== Canis lupus TNN, Tenascin N ==

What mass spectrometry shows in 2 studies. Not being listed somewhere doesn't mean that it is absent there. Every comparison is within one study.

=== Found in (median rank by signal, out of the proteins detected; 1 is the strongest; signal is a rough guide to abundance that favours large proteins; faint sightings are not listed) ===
- bone; #49 of 110 (1 study)
- cerebrospinal fluid; #480 of 1000 (1 study)

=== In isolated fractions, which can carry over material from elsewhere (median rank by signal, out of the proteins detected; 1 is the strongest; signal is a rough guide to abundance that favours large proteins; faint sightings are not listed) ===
- cerebrospinal fluid, SEC fraction 4; #83 of 1100 (1 study)
- cerebrospinal fluid, extracellular vesicles; #160 of 1300 (1 study)
- cerebrospinal fluid, SEC fraction 5; #170 of 1200 (1 study)

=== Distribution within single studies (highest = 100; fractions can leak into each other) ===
- fractions of cerebrospinal fluid: SEC fraction 4 100, extracellular vesicles 42, SEC fraction 5 32, whole 3, down to depleted of abundant proteins 3

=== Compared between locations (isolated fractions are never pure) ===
- pooled cerebrospinal fluid from dogs; SEC fraction 3 (EV-enriched) vs intact CSF: 13x higher (n=3)
- pooled cerebrospinal fluid from dogs; SEC fraction 3 vs SEC fraction 4: 4.2x lower (n=3)